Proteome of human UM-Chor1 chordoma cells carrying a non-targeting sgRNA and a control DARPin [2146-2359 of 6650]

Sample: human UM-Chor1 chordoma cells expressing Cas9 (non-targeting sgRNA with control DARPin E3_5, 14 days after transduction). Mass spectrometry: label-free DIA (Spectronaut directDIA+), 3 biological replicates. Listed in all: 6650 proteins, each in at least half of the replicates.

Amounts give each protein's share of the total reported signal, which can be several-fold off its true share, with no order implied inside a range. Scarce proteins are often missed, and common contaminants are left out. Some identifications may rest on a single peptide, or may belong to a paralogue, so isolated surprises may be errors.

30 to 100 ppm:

| Symbol | Accession |
| --- | --- |
| AAMDC | Q9H7C9 |
| AASDHPPT | Q9NRN7 |
| ABCD3 | P28288 |
| ABHD16A | O95870 |
| ACADS | P16219 |
| ACTA1 | P68133 |
| AFG2A | Q8NB90 |
| AFG2B | Q9BVQ7 |
| AIDA | Q96BJ3 |
| ALG1 | Q9BT22 |
| AMACR | Q9UHK6 |
| AMDHD2 | Q9Y303 |
| ANKRD13B | Q86YJ7 |
| ANP32E | Q9BTT0 |
| AP1S1 | P61966 |
| AP1S3 | Q96PC3 |
| APOO | Q9BUR5 |
| APPL1 | Q9UKG1 |
| ARFGAP2 | Q8N6H7 |
| ARFGEF2 | Q9Y6D5 |
| ATG3 | Q9NT62 |
| ATP1A3 | P13637 |
| ATP6AP1 | Q15904 |
| B3GAT3 | O94766 |
| B4GALT5 | O43286 |
| BCAT2 | O15382 |
| BCLAF1 | Q9NYF8 |
| BCS1L | Q9Y276 |
| BOP1 | Q14137 |
| C1GALT1 | Q9NS00 |
| CADM4 | Q8NFZ8 |
| CASP3 | P42574 |
| CASP7 | P55210 |
| CC2D1A | Q6P1N0 |
| CCAR1 | Q8IX12 |
| CD109 | Q6YHK3 |
| CDH2 | P19022 |
| CDK2 | P24941 |
| CHD4 | Q14839 |
| CHM | P24386 |
| CHPT1 | Q8WUD6 |
| CIAO1 | O76071 |
| CLCN7 | P51798 |
| CMTR1 | Q8N1G2 |
| COX7A2 | P14406 |
| CTBP2 | P56545 |
| CYRIB | Q9NUQ9 |
| CZIB | Q9NWV4 |
| DCXR | Q7Z4W1 |
| DDX47 | Q9H0S4 |
| DDX50 | Q9BQ39 |
| DEGS1 | O15121 |
| DERL2 | Q9GZP9 |
| DNAJA3 | Q96EY1 |
| DNAJC2 | Q99543 |
| DPY19L1 | Q2PZI1 |
| EFL1 | Q7Z2Z2 |
| EIF4A2 | Q14240 |
| EIPR1 | Q53HC9 |
| ENDOD1 | O94919 |
| FGF2 | P09038 |
| FITM2 | Q8N6M3 |
| GALNT10 | Q86SR1 |
| GGCX | P38435 |
| GHITM | Q9H3K2 |
| GMFB | P60983 |
| GNL2 | Q13823 |
| GOLGB1 | Q14789 |
| GORASP2 | Q9H8Y8 |
| GRPEL1 | Q9HAV7 |
| GUK1 | Q16774 |
| HEATR1 | Q9H583 |
| HEBP1 | Q9NRV9 |
| HECTD1 | Q9ULT8 |
| HGS | O14964 |
| HSPA2 | P54652 |
| HTATSF1 | O43719 |
| IDH2 | P48735 |
| IGBP1 | P78318 |
| IMUP | Q9GZP8 |
| INF2 | Q27J81 |
| IPO9 | Q96P70 |
| IST1 | P53990 |
| KANK1 | Q14678 |
| KIF1C | O43896 |
| KPNA1 | P52294 |
| LEMD3 | Q9Y2U8 |
| LMNB2 | Q03252 |
| LPP | Q93052 |
| LUC7L3 | O95232 |
| M6PR | P20645 |
| MACROD1 | Q9BQ69 |
| MALT1 | Q9UDY8 |
| MAVS | Q7Z434 |
| MCCC2 | Q9HCC0 |
| MECP2 | P51608 |
| MOB2 | Q70IA6 |
| MOB4 | Q9Y3A3 |
| MPZL1 | O95297 |
| MRPL11 | Q9Y3B7 |
| MRPL16 | Q9NX20 |
| MRPL22 | Q9NWU5 |
| MRPL24 | Q96A35 |
| MRPL44 | Q9H9J2 |
| MRPL9 | Q9BYD2 |
| MRPS28 | Q9Y2Q9 |
| MRRF | Q96E11 |
| MSH2 | P43246 |
| NAA25 | Q14CX7 |
| NAPG | Q99747 |
| NARS2 | Q96I59 |
| NDUFS3 | O75489 |
| NDUFS7 | O75251 |
| NECAP2 | Q9NVZ3 |
| NELFB | Q8WX92 |
| NIF3L1 | Q9GZT8 |
| NIPSNAP1 | Q9BPW8 |
| NSA2 | O95478 |
| NUBP2 | Q9Y5Y2 |
| NUP160 | Q12769 |
| NUP85 | Q9BW27 |
| NUP88 | Q99567 |
| OAT | P04181 |
| OLFM2 | O95897 |
| OPTN | Q96CV9 |
| P2RX7 | Q99572 |
| PARP14 | Q460N5 |
| PDXDC1 | Q6P996 |
| PGK2 | P07205 |
| PHF5A | Q7RTV0 |
| PHYH | O14832 |
| PITHD1 | Q9GZP4 |
| PLOD1 | Q02809 |
| PMVK | Q15126 |
| POLDIP2 | Q9Y2S7 |
| PPAT | Q06203 |
| PPFIBP1 | Q86W92 |
| PPIL3 | Q9H2H8 |
| PPP2CA | P67775 |
| PRRC1 | Q96M27 |
| PSMG2 | Q969U7 |
| PTBP2 | Q9UKA9 |
| PYCR3 | Q53H96 |
| PYGM | P11217 |
| RAB3A | P20336 |
| RAB3D | O95716 |
| RAB6B | Q9NRW1 |
| RAB8A | P61006 |
| RABGGTB | P53611 |
| RAD50 | Q92878 |
| RAI14 | Q9P0K7 |
| RANBP2 | P49792 |
| RBM15 | Q96T37 |
| RBM17 | Q96I25 |
| RETSAT | Q6NUM9 |
| RFC4 | P35249 |
| RIOK3 | O14730 |
| RIPK1 | Q13546 |
| RMDN3 | Q96TC7 |
| RPP40 | O75818 |
| RUFY1 | Q96T51 |
| RUSF1 | Q96GQ5 |
| SAP30BP | Q9UHR5 |
| SCAMP4 | Q969E2 |
| SCRIB | Q14160 |
| SEC24D | O94855 |
| SEH1L | Q96EE3 |
| SEL1L | Q9UBV2 |
| SERPINB1 | P30740 |
| SET | Q01105 |
| SF3A3 | Q12874 |
| SIRT6 | Q8N6T7 |
| SLC43A3 | Q8NBI5 |
| SLC44A1 | Q8WWI5 |
| SMARCA1 | P28370 |
| SMARCA5 | O60264 |
| SMC2 | O95347 |
| SNX27 | Q96L92 |
| SNX6 | Q9UNH7 |
| SPNS1 | Q9H2V7 |
| SRSF9 | Q13242 |
| ST3GAL1 | Q11201 |
| STAT2 | P52630 |
| STBD1 | O95210 |
| STRIP1 | Q5VSL9 |
| SUPV3L1 | Q8IYB8 |
| SURF1 | Q15526 |
| TAMM41 | Q96BW9 |
| TAOK1 | Q7L7X3 |
| TARS2 | Q9BW92 |
| TIA1 | P31483 |
| TMEM160 | Q9NX00 |
| TMEM165 | Q9HC07 |
| TNPO2 | O14787 |
| TNPO3 | Q9Y5L0 |
| TOM1L1 | O75674 |
| TP53RK | Q96S44 |
| TPMT | P51580 |
| TRAPPC1 | Q9Y5R8 |
| TRIM14 | Q14142 |
| TRIOBP | Q9H2D6 |
| TRIP11 | Q15643 |
| TSFM | P43897 |
| TTN | Q8WZ42 |
| UBA5 | Q9GZZ9 |
| URGCP | Q8TCY9 |
| USP10 | Q14694 |
| USP15 | Q9Y4E8 |
| VAMP2 | P63027 |
| VIPAS39 | Q9H9C1 |
| VKORC1 | Q9BQB6 |
| VPS45 | Q9NRW7 |
| VPS53 | Q5VIR6 |
| YTHDF3 | Q7Z739 |